Mouse liver proteome after hepatic ischemia-reperfusion injury, with or without drug-loaded nanoparticles (rows 1–282 of 6213)

Kunming mice underwent hepatic ischemia-reperfusion injury, in which blood flow to the liver is interrupted and then restored. The restored flow triggers oxidative stress, inflammation and hepatocyte death. Some animals received drug-loaded nanoparticles intended to protect the liver; the study does not name the drug. This page pools liver tissue from treated and untreated injured mice.

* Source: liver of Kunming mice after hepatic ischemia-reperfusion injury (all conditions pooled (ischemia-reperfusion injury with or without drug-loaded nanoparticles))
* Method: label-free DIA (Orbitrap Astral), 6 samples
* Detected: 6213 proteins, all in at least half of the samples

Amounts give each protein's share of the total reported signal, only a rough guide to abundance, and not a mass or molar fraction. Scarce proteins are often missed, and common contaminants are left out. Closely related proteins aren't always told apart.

* Hbb-b1 (Hemoglobin subunit beta-1) [P02088]: 2.6%
* Fabp1 (Fatty acid-binding protein, liver) [P12710]: 2.3%
* Hba (Hemoglobin subunit alpha) [P01942]: 2.1%
* Cps1 (Carbamoyl-phosphate synthase [ammonia], mitochondrial) [Q8C196]: 1%
* Ass1 (Argininosuccinate synthase) [P16460]: 0.8%
* Bhmt (Betaine--homocysteine S-methyltransferase 1) [O35490]: 0.8%
* Alb (Albumin) [P07724]: 0.71%
* Mgst1 (Microsomal glutathione S-transferase 1) [Q91VS7]: 0.69%
* Ca3 (Carbonic anhydrase 3) [P16015]: 0.65%
* Gapdh (Glyceraldehyde-3-phosphate dehydrogenase) [P16858]: 0.64%
* Gsta3 (Glutathione S-transferase A3) [P30115]: 0.59%
* H2az1/H2az2 (Histone H2A.Z) [P0C0S6]: 0.56%
* Hbb-b2 (Hemoglobin subunit beta-2) [P02089]: 0.55%
* H4c1 (Histone H4) [P62806]: 0.54%
* Aldob (Fructose-bisphosphate aldolase B) [Q91Y97]: 0.49%
* Adh1 (Alcohol dehydrogenase 1) [P00329]: 0.48%
* Scp2 (Sterol carrier protein 2) [P32020]: 0.45%
* Atp5f1b (ATP synthase F(1) complex catalytic subunit beta, mitochondrial) [P56480]: 0.44%
* Hmgcs2 (Hydroxymethylglutaryl-CoA synthase, mitochondrial) [P54869]: 0.44%
* Otc (Ornithine transcarbamylase, mitochondrial) [P11725]: 0.43%
* Prdx1 (Peroxiredoxin-1) [P35700]: 0.42%
* Hsp90ab1 (Heat shock protein HSP 90-beta) [P11499]: 0.41%
* Glud1 (Glutamate dehydrogenase 1, mitochondrial) [P26443]: 0.4%
* Hspa5 (Endoplasmic reticulum chaperone BiP) [P20029]: 0.4%
* Acaa2 (3-ketoacyl-CoA thiolase, mitochondrial) [Q8BWT1]: 0.37%
* H2bc7/H2bc14/H2bc3/… (Histone H2B type 1-F/J/L) [P10853]: 0.37%
* Eef1a1 (Elongation factor 1-alpha 1) [P10126]: 0.36%
* H3c1/H3c2 (Histone H3.1) [P68433]: 0.36%
* Rps27a (Ubiquitin-ribosomal protein eS31 fusion protein) [P62983]: 0.35%
* Dbi (Acyl-CoA-binding protein) [P31786]: 0.33%
* Hspa8 (Heat shock cognate 71 kDa protein) [P63017]: 0.32%
* Atp5f1a (ATP synthase F(1) complex subunit alpha, mitochondrial) [Q03265]: 0.32%
* Aldh1l1 (Cytosolic 10-formyltetrahydrofolate dehydrogenase) [Q8R0Y6]: 0.32%
* Aldh2 (Aldehyde dehydrogenase, mitochondrial) [P47738]: 0.32%
* Ugt2b17 (UDP-glucuronosyltransferase 2B17) [P17717]: 0.31%
* Mat1a (S-adenosylmethionine synthase isoform type-1) [Q91X83]: 0.31%
* Prdx4 (Peroxiredoxin-4) [O08807]: 0.3%
* Actb/Actg1 (Actin, cytoplasmic 1) [P60710]: 0.3%
* Fbp1 (Fructose-1,6-bisphosphatase 1) [Q9QXD6]: 0.3%
* Cat (Catalase) [P24270]: 0.29%
* Uox (Uricase) [P25688]: 0.29%
* Aldh1a1 (Aldehyde dehydrogenase 1A1) [P24549]: 0.29%
* Gstm1 (Glutathione S-transferase Mu 1) [P10649]: 0.29%
* Gstp1 (Glutathione S-transferase P 1) [P19157]: 0.28%
* Hspe1 (10 kDa heat shock protein, mitochondrial) [Q64433]: 0.28%
* Akr1d1 (Aldo-keto reductase family 1 member D1) [Q8VCX1]: 0.27%
* Mdh1 (Malate dehydrogenase, cytoplasmic) [P14152]: 0.27%
* Rida (2-iminobutanoate/2-iminopropanoate deaminase) [P52760]: 0.25%
* Arg1 (Arginase-1) [Q61176]: 0.24%
* Ndufa4 (Cytochrome c oxidase subunit NDUFA4) [Q62425]: 0.24%
* Got2 (Aspartate aminotransferase, mitochondrial) [P05202]: 0.23%
* Cox5b (Cytochrome c oxidase subunit 5B, mitochondrial) [P19536]: 0.23%
* Ldha (L-lactate dehydrogenase A chain) [P06151]: 0.23%
* Hpx (Hemopexin) [Q91X72]: 0.23%
* Fasn (Fatty acid synthase) [P19096]: 0.23%
* Ppia (Peptidyl-prolyl cis-trans isomerase A) [P17742]: 0.23%
* Ugt1a9 (UDP-glucuronosyltransferase 1A9) [Q62452]: 0.22%
* Adk (Adenosine kinase) [P55264]: 0.22%
* Acat1 (Acetyl-CoA acetyltransferase, mitochondrial) [Q8QZT1]: 0.22%
* Tuba1c (Tubulin alpha-1C chain) [P68373]: 0.22%
* Hpd (4-hydroxyphenylpyruvate dioxygenase) [P49429]: 0.21%
* Eno1 (Alpha-enolase) [P17182]: 0.21%
* Gnmt (Glycine N-methyltransferase) [Q9QXF8]: 0.21%
* Gstz1 (Maleylacetoacetate isomerase) [Q9WVL0]: 0.21%
* Glo1 (Lactoylglutathione lyase) [Q9CPU0]: 0.21%
* Pdia3 (Protein disulfide-isomerase A3) [P27773]: 0.21%
* Hspd1 (60 kDa heat shock protein, mitochondrial) [P63038]: 0.21%
* Nme2 (Nucleoside diphosphate kinase B) [Q01768]: 0.2%
* Pcyt1a (Choline-phosphate cytidylyltransferase A) [P49586]: 0.2%
* Hsp90b1 (Endoplasmin) [P08113]: 0.2%
* Cyb5a (Cytochrome b5) [P56395]: 0.2%
* Trap1 (Heat shock protein 75 kDa, mitochondrial) [Q9CQN1]: 0.2%
* Acaa1a (3-ketoacyl-CoA thiolase A, peroxisomal) [Q921H8]: 0.19%
* Akr1c6 (Estradiol 17 beta-dehydrogenase 5) [P70694]: 0.19%
* Prdx6 (Peroxiredoxin-6) [O08709]: 0.19%
* Etfb (Electron transfer flavoprotein subunit beta) [Q9DCW4]: 0.19%
* Krt8 (Keratin, type II cytoskeletal 8) [P11679]: 0.19%
* Cox4i1 (Cytochrome c oxidase subunit 4 isoform 1, mitochondrial) [P19783]: 0.19%
* Tkfc (Triokinase/FMN cyclase) [Q8VC30]: 0.19%
* Eef2 (Elongation factor 2) [P58252]: 0.18%
* Etfa (Electron transfer flavoprotein subunit alpha, mitochondrial) [Q99LC5]: 0.18%
* P4hb (Protein disulfide-isomerase) [P09103]: 0.18%
* Rps14 (Small ribosomal subunit protein uS11) [P62264]: 0.18%
* Hp (Haptoglobin) [Q61646]: 0.18%
* Ahcy (Adenosylhomocysteinase) [P50247]: 0.17%
* Prdx5 (Peroxiredoxin-5, mitochondrial) [P99029]: 0.17%
* Fah (Fumarylacetoacetase) [P35505]: 0.17%
* Mdh2 (Malate dehydrogenase, mitochondrial) [P08249]: 0.17%
* Rps20 (Small ribosomal subunit protein uS10) [P60867]: 0.17%
* H1-3 (Histone H1.3) [P43277]: 0.16%
* Esd (S-formylglutathione hydrolase) [Q9R0P3]: 0.16%
* Hsd11b1 (11-beta-hydroxysteroid dehydrogenase 1) [P50172]: 0.16%
* Aldh6a1 (Methylmalonate-semialdehyde/malonate-semialdehyde dehydrogenase [acylating], mitochondrial) [Q9EQ20]: 0.16%
* Tpi1 (Triosephosphate isomerase) [P17751]: 0.16%
* Tecr (Very-long-chain enoyl-CoA reductase) [Q9CY27]: 0.16%
* Ces1d (Carboxylesterase 1D) [Q8VCT4]: 0.16%
* Cyp2e1 (Cytochrome P450 2E1) [Q05421]: 0.16%
* Gstt1 (Glutathione S-transferase theta-1) [Q64471]: 0.16%
* Serpina3n (Serine protease inhibitor A3N) [Q91WP6]: 0.15%
* Calr (Calreticulin) [P14211]: 0.15%
* Slc25a5 (ADP/ATP translocase 2) [P51881]: 0.15%
* Bdh1 (D-beta-hydroxybutyrate dehydrogenase, mitochondrial) [Q80XN0]: 0.15%
* Cox5a (Cytochrome c oxidase subunit 5A, mitochondrial) [P12787]: 0.15%
* Bphl (Serine hydrolase BPHL) [Q8R164]: 0.14%
* Krt18 (Keratin, type I cytoskeletal 18) [P05784]: 0.14%
* Hadhb (Trifunctional enzyme subunit beta, mitochondrial) [Q99JY0]: 0.14%
* Sardh (Sarcosine dehydrogenase, mitochondrial) [Q99LB7]: 0.14%
* Pgk1 (Phosphoglycerate kinase 1) [P09411]: 0.14%
* Nipsnap1 (Protein NipSnap homolog 1) [O55125]: 0.14%
* Pygl (Glycogen phosphorylase, liver form) [Q9ET01]: 0.14%
* Asl (Argininosuccinate lyase) [Q91YI0]: 0.14%
* Hint1 (Adenosine 5'-monophosphoramidase HINT1) [P70349]: 0.14%
* Uqcrc1 (Cytochrome b-c1 complex subunit 1, mitochondrial) [Q9CZ13]: 0.14%
* Atp5pb (ATP synthase peripheral stalk subunit b, mitochondrial) [Q9CQQ7]: 0.14%
* Cyp2d26 (Cytochrome P450 2D26) [Q8CIM7]: 0.14%
* Arpc1b (Actin-related protein 2/3 complex subunit 1B) [Q9WV32]: 0.14%
* Pebp1 (Phosphatidylethanolamine-binding protein 1) [P70296]: 0.13%
* Acsm1 (Acyl-coenzyme A synthetase ACSM1, mitochondrial) [Q91VA0]: 0.13%
* Rpl4 (Large ribosomal subunit protein uL4) [Q9D8E6]: 0.13%
* Mtco2 (Cytochrome c oxidase subunit 2) [P00405]: 0.13%
* Got1 (Aspartate aminotransferase, cytoplasmic) [P05201]: 0.13%
* Rpl10a (Large ribosomal subunit protein uL1) [P53026]: 0.13%
* Rpl19 (Large ribosomal subunit protein eL19) [P84099]: 0.13%
* Inmt (Indolethylamine N-methyltransferase) [P40936]: 0.13%
* Slc25a3 (Solute carrier family 25 member 3) [Q8VEM8]: 0.13%
* Gsto1 (Glutathione S-transferase omega-1) [O09131]: 0.13%
* Khk (Ketohexokinase) [P97328]: 0.13%
* Sord (Sorbitol dehydrogenase) [Q64442]: 0.13%
* Sult1d1 (Sulfotransferase 1 family member D1) [Q3UZZ6]: 0.13%
* Hacl1 (2-hydroxyacyl-CoA lyase 1) [Q9QXE0]: 0.13%
* Haao (3-hydroxyanthranilate 3,4-dioxygenase) [Q78JT3]: 0.13%
* Rps3a (Small ribosomal subunit protein eS1) [P97351]: 0.13%
* Acat2 (Acetyl-CoA acetyltransferase, cytosolic) [Q8CAY6]: 0.13%
* Idh1 (Isocitrate dehydrogenase [NADP] cytoplasmic) [O88844]: 0.12%
* Glyat (Glycine N-acyltransferase) [Q91XE0]: 0.12%
* Acaa1b (3-ketoacyl-CoA thiolase B, peroxisomal) [Q8VCH0]: 0.12%
* Sod1 (Superoxide dismutase [Cu-Zn]) [P08228]: 0.12%
* Gpx1 (Glutathione peroxidase 1) [P11352]: 0.12%
* Rpl10 (Large ribosomal subunit protein uL16) [Q6ZWV3]: 0.12%
* Rpsa (Small ribosomal subunit protein uS2) [P14206]: 0.12%
* Rps3 (Small ribosomal subunit protein uS3) [P62908]: 0.12%
* Adh5 (Alcohol dehydrogenase class-3) [P28474]: 0.12%
* Maob (Amine oxidase [flavin-containing] B) [Q8BW75]: 0.12%
* Tst (Thiosulfate sulfurtransferase) [P52196]: 0.12%
* Qdpr (Dihydropteridine reductase) [Q8BVI4]: 0.12%
* Rdh7 (Retinol dehydrogenase 7) [O88451]: 0.12%
* Cyp3a11 (Cytochrome P450 3A11) [Q64459]: 0.12%
* Ak2 (Adenylate kinase 2, mitochondrial) [Q9WTP6]: 0.11%
* Sec14l2 (SEC14-like protein 2) [Q99J08]: 0.11%
* Idh2 (Isocitrate dehydrogenase [NADP], mitochondrial) [P54071]: 0.11%
* Echs1 (Enoyl-CoA hydratase, mitochondrial) [Q8BH95]: 0.11%
* Cycs (Cytochrome c, somatic) [P62897]: 0.11%
* Pc (Pyruvate carboxylase, mitochondrial) [Q05920]: 0.11%
* Hadh (Hydroxyacyl-coenzyme A dehydrogenase, mitochondrial) [Q61425]: 0.11%
* Dmgdh (Dimethylglycine dehydrogenase, mitochondrial) [Q9DBT9]: 0.11%
* Decr1 (2,4-dienoyl-CoA reductase [(3E)-enoyl-CoA-producing], mitochondrial) [Q9CQ62]: 0.11%
* Rpl13a (Large ribosomal subunit protein uL13) [P19253]: 0.11%
* Atp5f1d (ATP synthase F(1) complex subunit delta, mitochondrial) [Q9D3D9]: 0.11%
* Park7 (Parkinson disease protein 7 homolog) [Q99LX0]: 0.11%
* Acox1 (Peroxisomal acyl-coenzyme A oxidase 1) [Q9R0H0]: 0.11%
* Rgn (Regucalcin) [Q64374]: 0.11%
* Vps29 (Vacuolar protein sorting-associated protein 29) [Q9QZ88]: 0.11%
* Acadl (Long-chain specific acyl-CoA dehydrogenase, mitochondrial) [P51174]: 0.11%
* Rpl35 (Large ribosomal subunit protein uL29) [Q6ZWV7]: 0.11%
* Atp5po (ATP synthase peripheral stalk subunit OSCP, mitochondrial) [Q9DB20]: 0.11%
* Serpina3k (Serine protease inhibitor A3K) [P07759]: 0.11%
* Cox7a2 (Cytochrome c oxidase subunit 7A2, mitochondrial) [P48771]: 0.11%
* Uqcrfs1 (Cytochrome b-c1 complex subunit Rieske, mitochondrial) [Q9CR68]: 0.11%
* Hsd17b10 (3-hydroxyacyl-CoA dehydrogenase type-2) [O08756]: 0.11%
* Acsl1 (Long-chain-fatty-acid--CoA ligase 1) [P41216]: 0.11%
* Ephx2 (Bifunctional epoxide hydrolase 2) [P34914]: 0.11%
* Pcbd1 (Pterin-4-alpha-carbinolamine dehydratase) [P61458]: 0.11%
* Hras (GTPase HRas) [Q61411]: 0.11%
* Alad (Delta-aminolevulinic acid dehydratase) [P10518]: 0.1%
* Ephx1 (Epoxide hydrolase 1) [Q9D379]: 0.1%
* Fga (Fibrinogen alpha chain) [E9PV24]: 0.1%
* Atp5pf (ATP synthase peripheral stalk subunit F6, mitochondrial) [P97450]: 0.1%
* Tmem205 (Transmembrane protein 205) [Q91XE8]: 0.1%
* Aco2 (Aconitate hydratase, mitochondrial) [Q99KI0]: 0.1%
* Uqcrc2 (Cytochrome b-c1 complex subunit 2, mitochondrial) [Q9DB77]: 0.1%
* Apoa1 (Apolipoprotein A-I) [Q00623]: 0.1%
* Ebp (3-beta-hydroxysteroid-Delta(8),Delta(7)-isomerase) [P70245]: 0.1%
* Acad10 (Acyl-CoA dehydrogenase family member 10) [Q8K370]: 0.1%
* Tln2 (Talin-2) [Q71LX4]: 0.1%
* Cyp2c54 (Cytochrome P450 2C54) [Q6XVG2]: 0.099%
* Slc27a2 (Long-chain fatty acid transport protein 2) [O35488]: 0.099%
* Psma1 (Proteasome subunit alpha type-1) [Q9R1P4]: 0.099%
* Rpl27a (Large ribosomal subunit protein uL15) [P14115]: 0.099%
* Ywhae (14-3-3 protein epsilon) [P62259]: 0.099%
* Hspa9 (Stress-70 protein, mitochondrial) [P38647]: 0.099%
* Hadha (Trifunctional enzyme subunit alpha, mitochondrial) [Q8BMS1]: 0.098%
* Ces3a (Carboxylesterase 3A) [Q63880]: 0.098%
* Uroc1 (Urocanate hydratase) [Q8VC12]: 0.098%
* Prdx2 (Peroxiredoxin-2) [Q61171]: 0.098%
* Tf (Serotransferrin) [Q921I1]: 0.098%
* Arf2 (ADP-ribosylation factor 2) [Q8BSL7]: 0.097%
* Tubb4b (Tubulin beta-4B chain) [P68372]: 0.096%
* Fgg (Fibrinogen gamma chain) [Q8VCM7]: 0.096%
* Ehhadh (Peroxisomal bifunctional enzyme) [Q9DBM2]: 0.096%
* Suclg1 (Succinate--CoA ligase [ADP/GDP-forming] subunit alpha, mitochondrial) [Q9WUM5]: 0.095%
* Pipox (Peroxisomal sarcosine oxidase) [Q9D826]: 0.095%
* Pdia6 (Protein disulfide-isomerase A6) [Q922R8]: 0.095%
* Aldh4a1 (Delta-1-pyrroline-5-carboxylate dehydrogenase, mitochondrial) [Q8CHT0]: 0.094%
* H1-4 (Histone H1.4) [P43274]: 0.094%
* Selenbp1 (Methanethiol oxidase) [P17563]: 0.094%
* Rps4x (Small ribosomal subunit protein eS4) [P62702]: 0.094%
* Calm1/Calm2/Calm3 (Calmodulin-1) [P0DP26]: 0.093%
* Aldh7a1 (Alpha-aminoadipic semialdehyde dehydrogenase) [Q9DBF1]: 0.093%
* Vps33b (Vacuolar protein sorting-associated protein 33B) [P59016]: 0.093%
* Rplp2 (Large ribosomal subunit protein P2) [P99027]: 0.093%
* Actn4 (Alpha-actinin-4) [P57780]: 0.092%
* Rpl6 (Large ribosomal subunit protein eL6) [P47911]: 0.092%
* Pklr (Pyruvate kinase PKLR) [P53657]: 0.091%
* Ces1f (Carboxylesterase 1F) [Q91WU0]: 0.091%
* Serpina1b (Alpha-1-antitrypsin 1-2) [P22599]: 0.091%
* Glul (Glutamine synthetase) [P15105]: 0.091%
* Ssr1 (Translocon-associated protein subunit alpha) [Q9CY50]: 0.091%
* Atp5pd (ATP synthase peripheral stalk subunit d, mitochondrial) [Q9DCX2]: 0.091%
* Rps19 (Small ribosomal subunit protein eS19) [Q9CZX8]: 0.09%
* Slc25a15 (Mitochondrial ornithine transporter 1) [Q9WVD5]: 0.089%
* Cyp2f2 (Cytochrome P450 2F2) [P33267]: 0.089%
* Grhpr (Glyoxylate reductase/hydroxypyruvate reductase) [Q91Z53]: 0.088%
* Acadm (Medium-chain specific acyl-CoA dehydrogenase, mitochondrial) [P45952]: 0.088%
* Sdha (Succinate dehydrogenase [ubiquinone] flavoprotein subunit, mitochondrial) [Q8K2B3]: 0.087%
* Rps25 (Small ribosomal subunit protein eS25) [P62852]: 0.087%
* Fgb (Fibrinogen beta chain) [Q8K0E8]: 0.087%
* Pon1 (Serum paraoxonase/arylesterase 1) [P52430]: 0.087%
* Dbt (Lipoamide acyltransferase component of branched-chain alpha-keto acid dehydrogenase complex, mitochondrial) [P53395]: 0.087%
* Sod2 (Superoxide dismutase [Mn], mitochondrial) [P09671]: 0.086%
* Acads (Short-chain specific acyl-CoA dehydrogenase, mitochondrial) [Q07417]: 0.085%
* Tkt (Transketolase) [P40142]: 0.085%
* Rps9 (Small ribosomal subunit protein uS4) [Q6ZWN5]: 0.084%
* Cox6c (Cytochrome c oxidase subunit 6C) [Q9CPQ1]: 0.084%
* Rpl13 (Large ribosomal subunit protein eL13) [P47963]: 0.084%
* Dlst (Dihydrolipoyllysine-residue succinyltransferase component of 2-oxoglutarate dehydrogenase complex, mitochondrial) [Q9D2G2]: 0.083%
* Cth (Cystathionine gamma-lyase) [Q8VCN5]: 0.083%
* Gpd1 (Glycerol-3-phosphate dehydrogenase [NAD(+)], cytoplasmic) [P13707]: 0.083%
* Rpl15 (Large ribosomal subunit protein eL15) [Q9CZM2]: 0.083%
* Abat (4-aminobutyrate aminotransferase, mitochondrial) [P61922]: 0.082%
* Pgam1 (Phosphoglycerate mutase 1) [Q9DBJ1]: 0.082%
* Comt (Catechol O-methyltransferase) [O88587]: 0.082%
* H2ax (Histone H2AX) [P27661]: 0.081%
* Cyc1 (Cytochrome c1, heme protein, mitochondrial) [Q9D0M3]: 0.081%
* Vcp (Transitional endoplasmic reticulum ATPase) [Q01853]: 0.08%
* Rps18 (Small ribosomal subunit protein uS13) [P62270]: 0.08%
* Atp5f1c (ATP synthase F(1) complex subunit gamma, mitochondrial) [Q91VR2]: 0.079%
* Rpl30 (Large ribosomal subunit protein eL30) [P62889]: 0.079%
* Rpl17 (Large ribosomal subunit protein uL22) [Q9CPR4]: 0.079%
* Pgrmc1 (Membrane-associated progesterone receptor component 1) [O55022]: 0.079%
* Cox6b1 (Cytochrome c oxidase subunit 6B1) [P56391]: 0.079%
* Suclg2 (Succinate--CoA ligase [GDP-forming] subunit beta, mitochondrial) [Q9Z2I8]: 0.079%
* Fmo5 (Flavin-containing monooxygenase 5) [P97872]: 0.078%
* Ppib (Peptidyl-prolyl cis-trans isomerase B) [P24369]: 0.078%
* Rpl28 (Large ribosomal subunit protein eL28) [P41105]: 0.077%
* Aldh1b1 (Aldehyde dehydrogenase X, mitochondrial) [Q9CZS1]: 0.077%
* Rab14 (Ras-related protein Rab-14) [Q91V41]: 0.077%
* Epb41 (Protein 4.1) [P48193]: 0.077%
* Hgd (Homogentisate 1,2-dioxygenase) [O09173]: 0.077%
* Rpl27 (Large ribosomal subunit protein eL27) [P61358]: 0.077%
* Prep (Prolyl endopeptidase) [Q9QUR6]: 0.076%
* Bhmt2 (S-methylmethionine--homocysteine S-methyltransferase BHMT2) [Q91WS4]: 0.076%
* Tjp1 (Tight junction protein 1) [P39447]: 0.076%
* Hsd17b4 (Peroxisomal multifunctional enzyme type 2) [P51660]: 0.076%
* Cyp2c29 (Cytochrome P450 2C29) [Q64458]: 0.076%
* Rps2 (Small ribosomal subunit protein uS5) [P25444]: 0.076%
* Slc25a13 (Electrogenic aspartate/glutamate antiporter SLC25A13, mitochondrial) [Q9QXX4]: 0.076%
* Pdia4 (Protein disulfide-isomerase A4) [P08003]: 0.076%
* Txn (Thioredoxin) [P10639]: 0.076%
* Edc4 (Enhancer of mRNA-decapping protein 4) [Q3UJB9]: 0.075%
* Ndrg2 (Protein NDRG2) [Q9QYG0]: 0.075%
* Rpl7 (Large ribosomal subunit protein uL30) [P14148]: 0.075%
* Rpl18 (Large ribosomal subunit protein eL18) [P35980]: 0.074%
* Cs (Citrate synthase, mitochondrial) [Q9CZU6]: 0.074%
* Fmo3 (Flavin-containing monooxygenase 3) [P97501]: 0.074%
* Hnrnpa2b1 (Heterogeneous nuclear ribonucleoproteins A2/B1) [O88569]: 0.073%
* Urah (5-hydroxyisourate hydrolase) [Q9CRB3]: 0.073%
* Rps10 (Small ribosomal subunit protein eS10) [P63325]: 0.073%
* Rps6 (Small ribosomal subunit protein eS6) [P62754]: 0.073%
* Gstm2 (Glutathione S-transferase Mu 2) [P15626]: 0.073%
* Prdx3 (Thioredoxin-dependent peroxide reductase, mitochondrial) [P20108]: 0.073%
* Mtarc2 (Mitochondrial amidoxime reducing component 2) [Q922Q1]: 0.072%
* Hmgcl (Hydroxymethylglutaryl-CoA lyase, mitochondrial) [P38060]: 0.072%

Hemoglobin chains rank near the top, which reflects blood held in this highly vascular tissue. Alongside them the list is clearly hepatocyte-derived: liver fatty acid-binding protein, betaine-homocysteine methyltransferase and the urea cycle enzymes carbamoyl-phosphate synthase 1, argininosuccinate synthase, ornithine transcarbamylase and arginase-1 are all among the most abundant proteins. Several glutathione S-transferases and peroxiredoxins also rank high, consistent with the liver's large detoxification and antioxidant capacity.